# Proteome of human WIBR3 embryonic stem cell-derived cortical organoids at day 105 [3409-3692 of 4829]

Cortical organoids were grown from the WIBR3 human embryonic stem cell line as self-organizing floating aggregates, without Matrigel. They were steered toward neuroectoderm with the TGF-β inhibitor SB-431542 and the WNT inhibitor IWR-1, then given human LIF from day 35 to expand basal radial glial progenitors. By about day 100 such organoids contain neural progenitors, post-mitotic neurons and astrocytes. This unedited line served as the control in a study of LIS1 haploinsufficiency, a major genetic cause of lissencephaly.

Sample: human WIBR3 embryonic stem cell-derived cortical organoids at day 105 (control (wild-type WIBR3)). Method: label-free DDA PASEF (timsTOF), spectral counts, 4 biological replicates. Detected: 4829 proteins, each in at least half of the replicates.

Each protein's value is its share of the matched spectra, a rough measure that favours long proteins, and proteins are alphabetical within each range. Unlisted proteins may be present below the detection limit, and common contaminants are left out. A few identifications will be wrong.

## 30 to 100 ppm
symbol	protein
ABCA8	ABC-type organic anion transporter ABCA8
ABCF2	ATP-binding cassette sub-family F member 2
ABHD6	Monoacylglycerol lipase ABHD6
ACOT8	Acyl-coenzyme A thioesterase 8
ACTN2	Alpha-actinin-2
ADISSP	Adipose-secreted signaling protein
ADPGK	ADP-dependent glucokinase
AFAP1	Actin filament-associated protein 1
AGAP3	Arf-GAP with GTPase, ANK repeat and PH domain-containing protein 3
AK4	Adenylate kinase 4, mitochondrial
AKAP8	A-kinase anchor protein 8
ALG1	Chitobiosyldiphosphodolichol beta-mannosyltransferase
ALG2	Alpha-1,3/1,6-mannosyltransferase ALG2
AMDHD2	N-acetylglucosamine-6-phosphate deacetylase
APH1A	Gamma-secretase subunit APH-1A
ARFGEF2	Brefeldin A-inhibited guanine nucleotide-exchange protein 2
ARIH1	E3 ubiquitin-protein ligase ARIH1
ATG5	Autophagy protein 5
ATP5MK	ATP synthase F(0) complex subunit k, mitochondrial
ATP6V1G1	V-type proton ATPase subunit G 1
ATPAF1	ATP synthase mitochondrial F1 complex assembly factor 1
BCAT2	Branched-chain-amino-acid aminotransferase, mitochondrial
BCCIP	BRCA2 and CDKN1A-interacting protein
BDH1	D-beta-hydroxybutyrate dehydrogenase, mitochondrial
BICD2	Protein bicaudal D homolog 2
BLOC1S1	Biogenesis of lysosome-related organelles complex 1 subunit 1
BLTP3B	Bridge-like lipid transfer protein family member 3B
BNIP3L	BCL2/adenovirus E1B 19 kDa protein-interacting protein 3-like
BRAT1	Integrator complex assembly factor BRAT1
BRI3BP	BRI3-binding protein
BUD31	Protein BUD31 homolog
C1orf226	Uncharacterized protein C1orf226
C2CD5	C2 domain-containing protein 5
CAMKK2	Calcium/calmodulin-dependent protein kinase kinase 2
CAPN5	Calpain-5
CCDC124	Coiled-coil domain-containing protein 124
CCDC134	Coiled-coil domain-containing protein 134
CCDC51	Mitochondrial potassium channel
CCDC85C	Coiled-coil domain-containing protein 85C
CCDC9	Coiled-coil domain-containing protein 9
CD9	CD9 antigen
CD99	CD99 antigen
CDC42	Cell division control protein 42 homolog
CDK11B	Cyclin-dependent kinase 11B
CDK2	Cyclin-dependent kinase 2
CDK6	Cyclin-dependent kinase 6
CEP43	Centrosomal protein 43
CERS6	Ceramide synthase 6
CHD3	Chromodomain-helicase-DNA-binding protein 3
CHMP3	Charged multivesicular body protein 3
CLCN7	H(+)/Cl(-) exchange transporter 7
CLSTN1	Calsyntenin-1
CNOT10	CCR4-NOT transcription complex subunit 10
COG5	Conserved oligomeric Golgi complex subunit 5
COL18A1	Collagen alpha-1(XVIII) chain
COMMD8	COMM domain-containing protein 8
COMMD9	COMM domain-containing protein 9
COMT	Catechol O-methyltransferase
COQ6	Ubiquinone biosynthesis monooxygenase COQ6, mitochondrial
COQ7	NADPH-dependent 3-demethoxyubiquinone 3-hydroxylase, mitochondrial
COX7A2	Cytochrome c oxidase subunit 7A2, mitochondrial
COX7A2L	Cytochrome c oxidase subunit 7A2-like, mitochondrial
CRTC1	CREB-regulated transcription coactivator 1
DACH1	Dachshund homolog 1
DCTN5	Dynactin subunit 5
DDI2	Protein DDI1 homolog 2
DGKA	Diacylglycerol kinase alpha
DHPS	Deoxyhypusine synthase
DNAJA3	DnaJ homolog subfamily A member 3, mitochondrial
DNMT1	DNA (cytosine-5)-methyltransferase 1
DNTTIP2	Deoxynucleotidyltransferase terminal-interacting protein 2
DOCK11	Dedicator of cytokinesis protein 11
DOHH	Deoxyhypusine hydroxylase
DRAP1	Dr1-associated corepressor
EFHD1	EF-hand domain-containing protein D1
EIF4E2	Eukaryotic translation initiation factor 4E type 2
EIPR1	EARP and GARP complex-interacting protein 1
EMC4	ER membrane protein complex subunit 4
ENY2	Transcription and mRNA export factor ENY2
ERG28	Ergosterol biosynthetic protein 28 homolog
ERGIC2	Endoplasmic reticulum-Golgi intermediate compartment protein 2
ERGIC3	Endoplasmic reticulum-Golgi intermediate compartment protein 3
EXD2	Exonuclease 3'-5' domain-containing protein 2
EXOSC10	Exosome complex component 10
EXOSC3	Exosome complex component RRP40
EXOSC4	Exosome complex component RRP41
F8A1	40-kDa huntingtin-associated protein
FAHD1	Oxaloacetate tautomerase FAHD1, mitochondrial
FBLN1	Fibulin-1
FCHSD2	F-BAR and double SH3 domains protein 2
FGF1	Fibroblast growth factor 1
FKBP7	Peptidyl-prolyl cis-trans isomerase FKBP7
FRYL	Protein furry homolog-like
GAB1	GRB2-associated-binding protein 1
GABPA	GA-binding protein alpha chain
GFRA2	GDNF family receptor alpha-2
GGA3	ADP-ribosylation factor-binding protein GGA3
GLE1	mRNA export factor GLE1
GNB2	Guanine nucleotide-binding protein G(I)/G(S)/G(T) subunit beta-2
GNG2	Guanine nucleotide-binding protein G(I)/G(S)/G(O) subunit gamma-2
GOLT1B	Vesicle transport protein GOT1B
GPRIN3	G protein-regulated inducer of neurite outgrowth 3
GRWD1	Glutamate-rich WD repeat-containing protein 1
GSTCD	Glutathione S-transferase C-terminal domain-containing protein
GSTT1	Glutathione S-transferase theta-1
H2AC4	Histone H2A type 1-B/E
HDAC8	Histone deacetylase 8
HDDC3	Guanosine-3',5'-bis(diphosphate) 3'-pyrophosphohydrolase MESH1
HEXIM1	Protein HEXIM1
HID1	Protein HID1
HINT3	Adenosine 5'-monophosphoramidase HINT3
HMCES	Abasic site processing protein HMCES
HPF1	Histone PARylation factor 1
HSPB8	Heat shock protein beta-8
ICAM1	Intercellular adhesion molecule 1
IFT140	Intraflagellar transport protein 140 homolog
IFT56	Intraflagellar transport protein 56
ILKAP	Integrin-linked kinase-associated serine/threonine phosphatase 2C
IP6K1	Inositol hexakisphosphate kinase 1
ITFG1	T-cell immunomodulatory protein
KHDRBS2	KH domain-containing, RNA-binding, signal transduction-associated protein 2
LAMTOR2	Ragulator complex protein LAMTOR2
LAMTOR5	Ragulator complex protein LAMTOR5
LCLAT1	Lysocardiolipin acyltransferase 1
LGMN	Legumain
LMBRD1	Lysosomal cobalamin transport escort protein LMBD1
LPP	Lipoma-preferred partner
LRRC8A	Volume-regulated anion channel subunit LRRC8A
LRWD1	Leucine-rich repeat and WD repeat-containing protein 1
LYRM7	Complex III assembly factor LYRM7
M6PR	Cation-dependent mannose-6-phosphate receptor
MAGED4	Melanoma-associated antigen D4
MAIP1	m-AAA protease-interacting protein 1, mitochondrial
MCAT	Malonyl-CoA-acyl carrier protein transacylase, mitochondrial
MDC1	Mediator of DNA damage checkpoint protein 1
MED18	Mediator of RNA polymerase II transcription subunit 18
MEN1	Menin
Mgu	Uroporphyrinogen-III synthase
MIEN1	Migration and invasion enhancer 1
MLYCD	Malonyl-CoA decarboxylase, mitochondrial
MMP15	Matrix metalloproteinase-15
MOCS3	Adenylyltransferase and sulfurtransferase MOCS3
MPC1	Mitochondrial pyruvate carrier 1
MPDU1	Mannose-P-dolichol utilization defect 1 protein
MRPL21	Large ribosomal subunit protein bL21m
MRPL49	Large ribosomal subunit protein mL49
MRPL50	Large ribosomal subunit protein mL50
MRPS10	Small ribosomal subunit protein uS10m
MRPS28	Small ribosomal subunit protein bS1m
MSMO1	Methylsterol monooxygenase 1
MT-ND1	NADH-ubiquinone oxidoreductase chain 1
MTMR6	Phosphatidylinositol-3,5-bisphosphate 3-phosphatase MTMR6
MTX3	Metaxin-3
MVK	Mevalonate kinase
MYO1E	Unconventional myosin-Ie
MYO9B	Unconventional myosin-IXb
NACAD	NAC-alpha domain-containing protein 1
NAPRT	Nicotinate phosphoribosyltransferase
NDUFAB1	Acyl carrier protein, mitochondrial
NDUFB1	NADH dehydrogenase [ubiquinone] 1 beta subcomplex subunit 1
NDUFB3	NADH dehydrogenase [ubiquinone] 1 beta subcomplex subunit 3
NDUFB6	NADH dehydrogenase [ubiquinone] 1 beta subcomplex subunit 6
NEK9	Serine/threonine-protein kinase Nek9
NEMF	Ribosome quality control complex subunit NEMF
NEURL4	Neuralized-like protein 4
NFIB	Nuclear factor 1 B-type
NHLRC3	NHL repeat-containing protein 3
NOSIP	Nitric oxide synthase-interacting protein
NPC1	NPC intracellular cholesterol transporter 1
NRP2	Neuropilin-2
NSD2	Histone-lysine N-methyltransferase NSD2
NUB1	NEDD8 ultimate buster 1
NUP188	Nucleoporin NUP188
OCC1	Overexpressed in colon carcinoma 1 protein
ODR4	Protein odr-4 homolog
PAM16	Mitochondrial import inner membrane translocase subunit TIM16
PANX1	Pannexin-1
PARL	Presenilin-associated rhomboid-like protein, mitochondrial
PARVA	Alpha-parvin
PBLD	Phenazine biosynthesis-like domain-containing protein
PCBP3	Poly(rC)-binding protein 3
PCDHGB7	Protocadherin gamma-B7
PCYT1A	Choline-phosphate cytidylyltransferase A
PDZD8	PDZ domain-containing protein 8
PGS1	CDP-diacylglycerol--glycerol-3-phosphate 3-phosphatidyltransferase, mitochondrial
PHAX	Phosphorylated adapter RNA export protein
PIK3R1	Phosphatidylinositol 3-kinase regulatory subunit alpha
PIPOX	Peroxisomal sarcosine oxidase
PLEKHA6	Pleckstrin homology domain-containing family A member 6
PLPP6	Polyisoprenoid diphosphate/phosphate phosphohydrolase PLPP6
PPIL4	Peptidyl-prolyl cis-trans isomerase-like 4
PPP1R1B	Protein phosphatase 1 regulatory subunit 1B
PRAF2	PRA1 family protein 2
PRCC	Proline-rich protein PRCC
PRKAB2	5'-AMP-activated protein kinase subunit beta-2
PRRT2	Proline-rich transmembrane protein 2
PSMG1	Proteasome assembly chaperone 1
PSMG3	Proteasome assembly chaperone 3
PTRHD1	Putative peptidyl-tRNA hydrolase PTRHD1
PUDP	Pseudouridine-5'-phosphatase
RAF1	RAF proto-oncogene serine/threonine-protein kinase
RB1	Retinoblastoma-associated protein
RBM15B	Putative RNA-binding protein 15B
RBM4	RNA-binding protein 4
RBM5	RNA-binding protein 5
RFK	Riboflavin kinase
RFT1	Man(5)GlcNAc(2)-PP-dolichol translocation protein RFT1
RGS10	Regulator of G-protein signaling 10
RIMOC1	RAB7A-interacting MON1-CCZ1 complex subunit 1
RINT1	RAD50-interacting protein 1
RMND1	Required for meiotic nuclear division protein 1 homolog
RNH1	Ribonuclease inhibitor
ROBO1	Roundabout homolog 1
ROGDI	Protein rogdi homolog
RPL26L1	Ribosomal protein uL24-like
RRAS2	Ras-related protein R-Ras2
RRP1B	Ribosomal RNA processing protein 1 homolog B
RSRC2	Arginine/serine-rich coiled-coil protein 2
SAP130	Histone deacetylase complex subunit SAP130
SCAF1	Splicing factor, arginine/serine-rich 19
SCAF4	SR-related and CTD-associated factor 4
SCN3B	Sodium channel regulatory subunit beta-3
SDF2L1	Stromal cell-derived factor 2-like protein 1
SEC61B	Protein transport protein Sec61 subunit beta
SEC61G	Protein transport protein Sec61 subunit gamma
SELENOF	Selenoprotein F
SHANK2	SH3 and multiple ankyrin repeat domains protein 2
SHPK	Sedoheptulokinase
SIPA1L1	Signal-induced proliferation-associated 1-like protein 1
SLC35E1	Solute carrier family 35 member E1
SMG8	Nonsense-mediated mRNA decay factor SMG8
SMIM13	Small integral membrane protein 13
SMPD3	Sphingomyelin phosphodiesterase 3
SMPD4	Sphingomyelin phosphodiesterase 4
SNAPIN	SNARE-associated protein Snapin
SNF8	Vacuolar-sorting protein SNF8
SNX18	Sorting nexin-18
SNX9	Sorting nexin-9
SPATS2	Spermatogenesis-associated serine-rich protein 2
SPOCK2	Testican-2
SRSF12	Serine/arginine-rich splicing factor 12
STK33	Serine/threonine-protein kinase 33
STX2	Syntaxin-2
SUOX	Sulfite oxidase, mitochondrial
SYNJ2BP	Synaptojanin-2-binding protein
SYPL1	Synaptophysin-like protein 1
SYT7	Synaptotagmin-7
TACC1	Transforming acidic coiled-coil-containing protein 1
TAMM41	Phosphatidate cytidylyltransferase, mitochondrial
TBC1D10B	TBC1 domain family member 10B
TBCC	Tubulin-specific chaperone C
TBL2	Transducin beta-like protein 2
TIAL1	Nucleolysin TIAR
TIMM13	Mitochondrial import inner membrane translocase subunit Tim13
TIMM23	Mitochondrial import inner membrane translocase subunit Tim23
TM9SF1	Transmembrane 9 superfamily member 1
TMEM68	DGAT1/2-independent enzyme synthesizing storage lipids
TMTC3	Protein O-mannosyl-transferase TMTC3
TRAF2	TNF receptor-associated factor 2
TRAF3	TNF receptor-associated factor 3
TRAFD1	TRAF-type zinc finger domain-containing protein 1
TSC22D2	TSC22 domain family protein 2
TSPAN3	Tetraspanin-3
TSPO	Translocator protein
TTC9	Tetratricopeptide repeat protein 9A
TUBA1B	Tubulin alpha-1B chain
TXLNA	Alpha-taxilin
UBE2E1	Ubiquitin-conjugating enzyme E2 E1
UBR3	E3 ubiquitin-protein ligase UBR3
UQCRQ	Cytochrome b-c1 complex subunit 8
UTP15	U3 small nucleolar RNA-associated protein 15 homolog
UTP4	U3 small nucleolar RNA-associated protein 4 homolog
UTRN	Utrophin
VAMP7	Vesicle-associated membrane protein 7
WDR54	WD repeat-containing protein 54
WDR81	WD repeat-containing protein 81
XPO4	Exportin-4
XPR1	Solute carrier family 53 member 1
YTHDF2	YTH domain-containing family protein 2
ZFYVE16	Zinc finger FYVE domain-containing protein 16
ZNF346	Zinc finger protein 346
ZNF532	Zinc finger protein 532
ZYG11B	Protein zyg-11 homolog B
ZZEF1	Zinc finger ZZ-type and EF-hand domain-containing protein 1